Protein unc-33 (unc-33) in Caenorhabditis elegans

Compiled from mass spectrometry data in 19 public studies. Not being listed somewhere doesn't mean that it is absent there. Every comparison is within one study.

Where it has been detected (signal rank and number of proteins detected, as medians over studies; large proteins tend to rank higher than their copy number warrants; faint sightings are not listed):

young adult; rank 1800 of 5200 (2 studies, 1400 to 2300)
L4 larva; rank 2200 of 6000 (1 study)
whole organism; rank 2400 of 4500 (4 studies, 1300 to 2700)
whole body; rank 2600 of 5200 (6 studies, 270 to 3100)
whole animal; rank 3300 of 5500 (2 studies, 3200 to 3300)

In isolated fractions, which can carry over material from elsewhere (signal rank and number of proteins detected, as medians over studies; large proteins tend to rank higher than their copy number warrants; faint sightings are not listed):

whole-animal lysate, soluble fraction; rank 1200 of 4000 (1 study)
L4 larva, mitochondria; rank 1500 of 5900 (1 study)

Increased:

adult day 10 vs adult day 1 — single whole adult Caenorhabditis elegans worms — quantified only in Day 10 (n=10)
UV-B (60 mJ/cm2, 6 h) vs mock treatment — whole L1 larvae of Caenorhabditis elegans lin-52(n771) mutants — 1.6x (n=5)
day 6 vs day 0, wild type — insoluble protein aggregates from Caenorhabditis elegans — 1.7x (n=3)
ufd-3 mutant vs wild type — whole Caenorhabditis elegans worms — 1.7x (n=3)
added Sip1 vs no added chaperone — soluble fraction of lysate from non-synchronized hsp-17 deletion Caenorhabditis elegans heated at 37 °C — 1.5x (n=4)

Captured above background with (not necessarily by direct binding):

DAF-16::TurboID pull-down vs control line pull-down, wild-type background — streptavidin pull-downs of biotinylated proteins from whole Caenorhabditis elegans animals — 50x (n=3)
UFD-3 TurboID pull-down vs no TurboID control — streptavidin pull-downs from Caenorhabditis elegans worms — 3.2x (n=3)
Sip1 pull-down vs pre-immune serum control, at 20 °C — antiserum co-immunoprecipitations from lysate of mixed-stage Caenorhabditis elegans worms — quantified only in Sip1 20 °C (n=3)
Sip1 pull-down vs pre-immune serum control, at 37 °C — antiserum co-immunoprecipitations from lysate of mixed-stage Caenorhabditis elegans worms — 4.2x (n=3)